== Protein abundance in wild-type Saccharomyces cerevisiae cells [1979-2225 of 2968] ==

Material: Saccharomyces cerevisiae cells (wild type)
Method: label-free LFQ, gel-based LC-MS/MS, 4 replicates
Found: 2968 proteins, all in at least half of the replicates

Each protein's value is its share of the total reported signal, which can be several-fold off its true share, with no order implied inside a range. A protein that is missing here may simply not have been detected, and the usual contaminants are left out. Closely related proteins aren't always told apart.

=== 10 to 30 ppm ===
{"gene": "ACL4", "protein_name": "Assembly chaperone of RPL4"}
{"gene": "ADH2", "protein_name": "Alcohol dehydrogenase 2"}
{"gene": "ADI1", "protein_name": "Acireductone dioxygenase"}
{"gene": "AFG3", "protein_name": "Mitochondrial inner membrane m-AAA protease component YTA10"}
{"gene": "AIF1", "protein_name": "Apoptosis-inducing factor 1"}
{"gene": "AIM21", "protein_name": "Altered inheritance of mitochondria protein 21"}
{"gene": "AIM24", "protein_name": "Altered inheritance of mitochondria protein 24, mitochondrial"}
{"gene": "APN1", "protein_name": "Apurinic-apyrimidinic endonuclease 1"}
{"gene": "ARG3", "protein_name": "Ornithine carbamoyltransferase"}
{"gene": "ASG1", "protein_name": "Activator of stress genes 1"}
{"gene": "AST1", "protein_name": "Protein AST1"}
{"gene": "ATG8", "protein_name": "Autophagy-related protein 8"}
{"gene": "ATP10", "protein_name": "Mitochondrial ATPase complex subunit ATP10"}
{"gene": "ATP11", "protein_name": "Protein ATP11, mitochondrial"}
{"gene": "AVT1", "protein_name": "Vacuolar amino acid transporter 1"}
{"gene": "BAP2", "protein_name": "Leu/Val/Ile amino-acid permease"}
{"gene": "BEM1", "protein_name": "Bud emergence protein 1"}
{"gene": "BIO2", "protein_name": "Biotin synthase, mitochondrial"}
{"gene": "BNA4", "protein_name": "Kynurenine 3-monooxygenase"}
{"gene": "BNI5", "protein_name": "Bud neck protein 5"}
{"gene": "BOI2", "protein_name": "BEM1-interacting protein 2"}
{"gene": "BPT1", "protein_name": "Bile pigment transporter 1"}
{"gene": "BUD22", "protein_name": "Bud site selection protein 22"}
{"gene": "BUD6", "protein_name": "Bud site selection protein 6"}
{"gene": "CAB1", "protein_name": "Pantothenate kinase CAB1"}
{"gene": "CAB3", "protein_name": "Coenzyme A biosynthesis protein 3"}
{"gene": "CDC1", "protein_name": "Cell division control protein 1"}
{"gene": "CDC34", "protein_name": "Ubiquitin-conjugating enzyme E2-34 kDa"}
{"gene": "CDC36", "protein_name": "General negative regulator of transcription subunit 2"}
{"gene": "CDC50", "protein_name": "Phospholipid-transporting ATPase accessory subunit CDC50"}
{"gene": "CGI121", "protein_name": "EKC/KEOPS complex subunit CGI121"}
{"gene": "CIT2", "protein_name": "Citrate synthase, peroxisomal"}
{"gene": "CLP1", "protein_name": "mRNA cleavage and polyadenylation factor CLP1"}
{"gene": "COG6", "protein_name": "Conserved oligomeric Golgi complex subunit 6"}
{"gene": "COQ9", "protein_name": "Ubiquinone biosynthesis protein COQ9, mitochondrial"}
{"gene": "COS7/COS1/COS8/…", "protein_name": "Protein COS7"}
{"gene": "CPR8", "protein_name": "Peptidyl-prolyl cis-trans isomerase CYP8"}
{"gene": "CRZ1", "protein_name": "Transcriptional regulator CRZ1"}
{"gene": "CSC1", "protein_name": "Calcium permeable stress-gated cation channel 1"}
{"gene": "CST26", "protein_name": "2-acyl-1-lysophosphatidylinositol acyltransferase"}
{"gene": "CTR1", "protein_name": "Copper transport protein CTR1"}
{"gene": "CYR1", "protein_name": "Adenylate cyclase"}
{"gene": "DAD2", "protein_name": "DASH complex subunit DAD2"}
{"gene": "DBP7", "protein_name": "ATP-dependent RNA helicase DBP7"}
{"gene": "DCR2", "protein_name": "Phosphatase DCR2"}
{"gene": "DEG1", "protein_name": "tRNA pseudouridine(38/39) synthase"}
{"gene": "DNF2", "protein_name": "Phospholipid-transporting ATPase DNF2"}
{"gene": "DOS2", "protein_name": "Protein DOS2"}
{"gene": "DOT6", "protein_name": "Transcriptional regulatory protein DOT6"}
{"gene": "DPB3", "protein_name": "DNA polymerase epsilon subunit C"}
{"gene": "DPB4", "protein_name": "DNA polymerase epsilon subunit D"}
{"gene": "EAF3", "protein_name": "Chromatin modification-related protein EAF3"}
{"gene": "ECM31", "protein_name": "3-methyl-2-oxobutanoate hydroxymethyltransferase"}
{"gene": "EFG1", "protein_name": "rRNA-processing protein EFG1"}
{"gene": "EFM4", "protein_name": "Protein-lysine N-methyltransferase EFM4"}
{"gene": "EGH1", "protein_name": "Ergosteryl-beta-glucosidase"}
{"gene": "EMC10", "protein_name": "Endoplasmic reticulum membrane protein complex subunit 10"}
{"gene": "ERG24", "protein_name": "Delta(14)-sterol reductase ERG24"}
{"gene": "ERG7", "protein_name": "Lanosterol synthase ERG7"}
{"gene": "ERV41", "protein_name": "ER-derived vesicles protein ERV41"}
{"gene": "FAR8", "protein_name": "Factor arrest protein 8"}
{"gene": "FMN1", "protein_name": "Riboflavin kinase"}
{"gene": "FMS1", "protein_name": "Polyamine oxidase FMS1"}
{"gene": "FRQ1", "protein_name": "Calcium-binding protein NCS-1"}
{"gene": "FSH2", "protein_name": "Family of serine hydrolases 2"}
{"gene": "GCG1", "protein_name": "Glutathione-specific gamma-glutamylcyclotransferase"}
{"gene": "GDB1", "protein_name": "Glycogen debranching enzyme"}
{"gene": "GDE1", "protein_name": "Glycerophosphocholine phosphodiesterase GDE1"}
{"gene": "GEA1", "protein_name": "ARF guanine-nucleotide exchange factor 1"}
{"gene": "GGA1", "protein_name": "ADP-ribosylation factor-binding protein GGA1"}
{"gene": "GLE2", "protein_name": "mRNA export factor GLE2"}
{"gene": "GLG2", "protein_name": "Glycogenin-2"}
{"gene": "GPI16", "protein_name": "GPI transamidase component GPI16"}
{"gene": "GPM2", "protein_name": "Phosphoglycerate mutase 2"}
{"gene": "GRH1", "protein_name": "GRASP65 homolog protein 1"}
{"gene": "GRX6", "protein_name": "Monothiol glutaredoxin-6"}
{"gene": "GTT3", "protein_name": "Glutathione transferase 3"}
{"gene": "GYP5", "protein_name": "GTPase-activating protein GYP5"}
{"gene": "GYP6", "protein_name": "GTPase-activating protein GYP6"}
{"gene": "HIF1", "protein_name": "HAT1-interacting factor 1"}
{"gene": "HPA3", "protein_name": "D-amino-acid N-acetyltransferase HPA3"}
{"gene": "HSE1", "protein_name": "Class E vacuolar protein-sorting machinery protein HSE1"}
{"gene": "HSH155", "protein_name": "U2 snRNP component HSH155"}
{"gene": "HSL7", "protein_name": "Protein arginine N-methyltransferase HSL7"}
{"gene": "HST2", "protein_name": "NAD-dependent protein deacetylase HST2"}
{"gene": "HXT1", "protein_name": "Low-affinity glucose transporter HXT1"}
{"gene": "ICP55", "protein_name": "Intermediate cleaving peptidase 55"}
{"gene": "IGO1", "protein_name": "mRNA stability protein IGO1"}
{"gene": "IOC2", "protein_name": "ISWI one complex protein 2"}
{"gene": "IRC22", "protein_name": "Increased recombination centers protein 22"}
{"gene": "IRC5", "protein_name": "Uncharacterized ATP-dependent helicase IRC5"}
{"gene": "JSN1", "protein_name": "Protein JSN1"}
{"gene": "KRE6", "protein_name": "Beta-glucan synthesis-associated protein KRE6"}
{"gene": "KSP1", "protein_name": "Serine/threonine-protein kinase KSP1"}
{"gene": "LEO1", "protein_name": "RNA polymerase-associated protein LEO1"}
{"gene": "LIP5", "protein_name": "Lipoyl synthase, mitochondrial"}
{"gene": "LOA1", "protein_name": "Lysophosphatidic acid:oleoyl-CoA acyltransferase 1"}
{"gene": "LOT6", "protein_name": "NAD(P)H-dependent FMN reductase LOT6"}
{"gene": "LSM3", "protein_name": "LSM complex subunit LSM3"}
{"gene": "LTV1", "protein_name": "Protein LTV1"}
{"gene": "MAD1", "protein_name": "Spindle assembly checkpoint component MAD1"}
{"gene": "MBP1", "protein_name": "Transcription factor MBP1"}
{"gene": "MCD4", "protein_name": "GPI ethanolamine phosphate transferase 1"}
{"gene": "MCT1", "protein_name": "Malonyl CoA-acyl carrier protein transacylase, mitochondrial"}
{"gene": "MDV1", "protein_name": "Mitochondrial division protein 1"}
{"gene": "MED4", "protein_name": "Mediator of RNA polymerase II transcription subunit 4"}
{"gene": "MET13", "protein_name": "Methylenetetrahydrofolate reductase 2"}
{"gene": "MGR1", "protein_name": "Mitochondrial inner membrane i-AAA protease supercomplex subunit MGR1"}
{"gene": "MIC19", "protein_name": "MICOS complex subunit MIC19"}
{"gene": "MLS1", "protein_name": "Malate synthase 1"}
{"gene": "MNL2", "protein_name": "Putative endoplasmic reticulum mannosidase MNL2"}
{"gene": "MOB1", "protein_name": "DBF2 kinase activator protein MOB1"}
{"gene": "MOG1", "protein_name": "Nuclear import protein MOG1"}
{"gene": "MRP21", "protein_name": "Small ribosomal subunit protein bS21m"}
{"gene": "MRP4", "protein_name": "Small ribosomal subunit protein uS2m"}
{"gene": "MRPL10", "protein_name": "Large ribosomal subunit protein uL15m"}
{"gene": "MRPL13", "protein_name": "Large ribosomal subunit protein mL50"}
{"gene": "MRPL17", "protein_name": "Large ribosomal subunit protein mL46"}
{"gene": "MRPL24", "protein_name": "Large ribosomal subunit protein bL28m"}
{"gene": "MRPL33", "protein_name": "Large ribosomal subunit protein uL30m"}
{"gene": "MRPL40", "protein_name": "Large ribosomal subunit protein uL24m"}
{"gene": "MRPL49", "protein_name": "Large ribosomal subunit protein bL21m"}
{"gene": "MRPL7", "protein_name": "Large ribosomal subunit protein uL5m"}
{"gene": "MRPS28", "protein_name": "Small ribosomal subunit protein uS15m"}
{"gene": "MRPS9", "protein_name": "Small ribosomal subunit protein uS9m"}
{"gene": "MSL5", "protein_name": "Branchpoint-bridging protein"}
{"gene": "MVP1", "protein_name": "Sorting nexin MVP1"}
{"gene": "NCR1", "protein_name": "NPC intracellular sterol transporter 1-related protein 1"}
{"gene": "NCS2", "protein_name": "Cytoplasmic tRNA 2-thiolation protein 2"}
{"gene": "NEO1", "protein_name": "Phospholipid-transporting ATPase NEO1"}
{"gene": "NHP10", "protein_name": "Non-histone protein 10"}
{"gene": "NMA1", "protein_name": "Nicotinamide/nicotinic acid mononucleotide adenylyltransferase 1"}
{"gene": "NUC1", "protein_name": "Mitochondrial nuclease"}
{"gene": "NUF2", "protein_name": "Kinetochore protein NUF2"}
{"gene": "NUP53", "protein_name": "Nucleoporin NUP53"}
{"gene": "NUT2", "protein_name": "Mediator of RNA polymerase II transcription subunit 10"}
{"gene": "OPI10", "protein_name": "Protein OPI10"}
{"gene": "OST3", "protein_name": "Dolichyl-diphosphooligosaccharide--protein glycosyltransferase subunit 3"}
{"gene": "PAM1", "protein_name": "Protein PAM1"}
{"gene": "PAP2", "protein_name": "Poly(A) RNA polymerase protein 2"}
{"gene": "PDP3", "protein_name": "NuA3 HAT complex component PDP3"}
{"gene": "PEP5", "protein_name": "E3 ubiquitin-protein ligase PEP5"}
{"gene": "PHO90", "protein_name": "Low-affinity phosphate transporter PHO90"}
{"gene": "PIK1", "protein_name": "Phosphatidylinositol 4-kinase PIK1"}
{"gene": "PKC1", "protein_name": "Protein kinase C-like 1"}
{"gene": "PMT3", "protein_name": "Dolichyl-phosphate-mannose--protein mannosyltransferase 3"}
{"gene": "POA1", "protein_name": "ADP-ribose 1''-phosphate phosphatase"}
{"gene": "POM34", "protein_name": "Nucleoporin POM34"}
{"gene": "POP1", "protein_name": "Ribonucleases P/MRP protein subunit POP1"}
{"gene": "POS5", "protein_name": "NADH kinase POS5, mitochondrial"}
{"gene": "PTH2", "protein_name": "Peptidyl-tRNA hydrolase 2"}
{"gene": "PTK2", "protein_name": "Serine/threonine-protein kinase PTK2/STK2"}
{"gene": "QCR6", "protein_name": "Cytochrome b-c1 complex subunit 6, mitochondrial"}
{"gene": "RAD3", "protein_name": "General transcription and DNA repair factor IIH helicase subunit XPD/RAD3"}
{"gene": "RAM2", "protein_name": "Protein farnesyltransferase/geranylgeranyltransferase type-1 subunit alpha"}
{"gene": "RCN2", "protein_name": "Regulator of calcineurin 2"}
{"gene": "RCO1", "protein_name": "Transcriptional regulatory protein RCO1"}
{"gene": "RFA3", "protein_name": "Replication factor A protein 3"}
{"gene": "RIB2", "protein_name": "Bifunctional protein RIB2"}
{"gene": "RIO2", "protein_name": "Serine/threonine-protein kinase RIO2"}
{"gene": "RMD9", "protein_name": "RNA-binding protein RMD9, mitochondrial"}
{"gene": "RNH202", "protein_name": "Ribonuclease H2 subunit B"}
{"gene": "RPB7", "protein_name": "DNA-directed RNA polymerase II subunit RPB7"}
{"gene": "RPC19", "protein_name": "DNA-directed RNA polymerases I and III subunit RPAC2"}
{"gene": "RPM2", "protein_name": "Ribonuclease P protein component, mitochondrial"}
{"gene": "RRP15", "protein_name": "Ribosomal RNA-processing protein 15"}
{"gene": "RRP3", "protein_name": "ATP-dependent rRNA helicase RRP3"}
{"gene": "RRP46", "protein_name": "Exosome complex component RRP46"}
{"gene": "RRP8", "protein_name": "25S rRNA (adenine(645)-N(1))-methyltransferase"}
{"gene": "RSM19", "protein_name": "Small ribosomal subunit protein uS19m"}
{"gene": "RSM28", "protein_name": "Small ribosomal subunit protein mS46"}
{"gene": "RTR1", "protein_name": "RNA polymerase II subunit B1 CTD phosphatase RTR1"}
{"gene": "RTT107", "protein_name": "Regulator of Ty1 transposition protein 107"}
{"gene": "RUB1", "protein_name": "NEDD8-like protein RUB1"}
{"gene": "RXT3", "protein_name": "Transcriptional regulatory protein RXT3"}
{"gene": "SAM50", "protein_name": "Sorting assembly machinery 50 kDa subunit"}
{"gene": "SDT1", "protein_name": "Suppressor of disruption of TFIIS"}
{"gene": "SEC10", "protein_name": "Exocyst complex component SEC10"}
{"gene": "SEC12", "protein_name": "Guanine nucleotide-exchange factor SEC12"}
{"gene": "SEC3", "protein_name": "Exocyst complex component SEC3"}
{"gene": "SET2", "protein_name": "Histone-lysine N-methyltransferase, H3 lysine-36 specific"}
{"gene": "SFH1", "protein_name": "Chromatin structure-remodeling complex subunit SFH1"}
{"gene": "SKN7", "protein_name": "Transcription factor SKN7"}
{"gene": "SLM4", "protein_name": "Protein SLM4"}
{"gene": "SMF3", "protein_name": "Iron transporter SMF3"}
{"gene": "SNF2", "protein_name": "Transcription regulatory protein SNF2"}
{"gene": "SNL1", "protein_name": "HSP70 co-chaperone SNL1"}
{"gene": "SNT1", "protein_name": "Probable DNA-binding protein SNT1"}
{"gene": "SNX3", "protein_name": "Sorting nexin-3"}
{"gene": "SPC2", "protein_name": "Signal peptidase complex subunit 2"}
{"gene": "SPC3", "protein_name": "Signal peptidase complex subunit 3"}
{"gene": "SRY1", "protein_name": "L-threo-3-hydroxyaspartate ammonia-lyase"}
{"gene": "STE2", "protein_name": "Pheromone alpha factor receptor"}
{"gene": "STR2", "protein_name": "Cystathionine gamma-synthase"}
{"gene": "STV1", "protein_name": "V-type proton ATPase subunit a, Golgi isoform"}
{"gene": "SUA5", "protein_name": "Threonylcarbamoyl-AMP synthase"}
{"gene": "SUM1", "protein_name": "Suppressor of mar1-1 protein"}
{"gene": "SWD2", "protein_name": "COMPASS component SWD2"}
{"gene": "TAF10", "protein_name": "SAGA complex/transcription factor TFIID complex subunit TAF10"}
{"gene": "TAO3", "protein_name": "Cell morphogenesis protein PAG1"}
{"gene": "TAP42", "protein_name": "Type 2A phosphatase-associated protein 42"}
{"gene": "TAT1", "protein_name": "Valine/tyrosine/tryptophan amino-acid permease 1"}
{"gene": "TCD1", "protein_name": "tRNA threonylcarbamoyladenosine dehydratase 1"}
{"gene": "TFB1", "protein_name": "General transcription and DNA repair factor IIH subunit TFB1"}
{"gene": "TIM13", "protein_name": "Mitochondrial import inner membrane translocase subunit TIM13"}
{"gene": "TIM54", "protein_name": "Mitochondrial import inner membrane translocase subunit TIM54"}
{"gene": "TLG1", "protein_name": "t-SNARE affecting a late Golgi compartment protein 1"}
{"gene": "TMA17", "protein_name": "Translation machinery-associated protein 17"}
{"gene": "TOA2", "protein_name": "Transcription initiation factor IIA subunit 2"}
{"gene": "TOH1", "protein_name": "Probable circularly permuted 1,3-beta-glucanase YJL171C"}
{"gene": "TOM22", "protein_name": "Mitochondrial import receptor subunit TOM22"}
{"gene": "TRM9", "protein_name": "tRNA (carboxymethyluridine(34)-5-O)-methyltransferase"}
{"gene": "TRS130", "protein_name": "Trafficking protein particle complex II-specific subunit 130"}
{"gene": "TSC10", "protein_name": "3-ketodihydrosphingosine reductase TSC10"}
{"gene": "TSR2", "protein_name": "Pre-rRNA-processing protein TSR2"}
{"gene": "TSR3", "protein_name": "18S rRNA aminocarboxypropyltransferase"}
{"gene": "TVP18", "protein_name": "Golgi apparatus membrane protein TVP18"}
{"gene": "TVP23", "protein_name": "Golgi apparatus membrane protein TVP23"}
{"gene": "UBP8", "protein_name": "Ubiquitin carboxyl-terminal hydrolase 8"}
{"gene": "VAM7", "protein_name": "Vacuolar morphogenesis protein 7"}
{"gene": "VAR1", "protein_name": "Small ribosomal subunit protein uS3m"}
{"gene": "VMA22", "protein_name": "Vacuolar ATPase assembly protein VMA22"}
{"gene": "VPS53", "protein_name": "Vacuolar protein sorting-associated protein 53"}
{"gene": "VRG4", "protein_name": "GDP-mannose transporter 1"}
{"gene": "VRP1", "protein_name": "Verprolin"}
{"gene": "WTM2", "protein_name": "Transcriptional modulator WTM2"}
{"gene": "XPT1", "protein_name": "Xanthine phosphoribosyltransferase 1"}
{"gene": "YCK2", "protein_name": "Casein kinase I homolog 2"}
{"gene": "YDR391C", "protein_name": "Uncharacterized protein YDR391C"}
{"gene": "YDR476C", "protein_name": "Uncharacterized protein YDR476C"}
{"gene": "YFR016C", "protein_name": "Uncharacterized protein YFR016C"}
{"gene": "YGL082W", "protein_name": "Uncharacterized protein YGL082W"}
{"gene": "YGL140C", "protein_name": "Uncharacterized membrane protein YGL140C"}
{"gene": "YGR117C", "protein_name": "Uncharacterized protein YGR117C"}
{"gene": "YGR266W", "protein_name": "Uncharacterized protein YGR266W"}
{"gene": "YHR045W", "protein_name": "Putative uncharacterized protein YHR045W"}
{"gene": "YKL063C", "protein_name": "Uncharacterized protein YKL063C"}
{"gene": "YKL069W", "protein_name": "Free methionine-R-sulfoxide reductase"}
{"gene": "YKL091C", "protein_name": "CRAL-TRIO domain-containing protein YKL091C"}
{"gene": "YLR126C", "protein_name": "Putative glutamine amidotransferase YLR126C"}
{"gene": "YLR225C", "protein_name": "Uncharacterized SVF1-like protein YLR225C"}
{"gene": "YLR413W", "protein_name": "Cell membrane protein YLR413W"}
{"gene": "YMC1", "protein_name": "Mitochondrial glycine transporter YMC1"}
{"gene": "YML096W", "protein_name": "Asparagine synthetase domain-containing protein YML096W"}
{"gene": "YNL115C", "protein_name": "Uncharacterized vacuolar membrane protein YNL115C"}
{"gene": "YPP1", "protein_name": "Cargo-transport protein YPP1"}
{"gene": "YPT10", "protein_name": "GTP-binding protein YPT10"}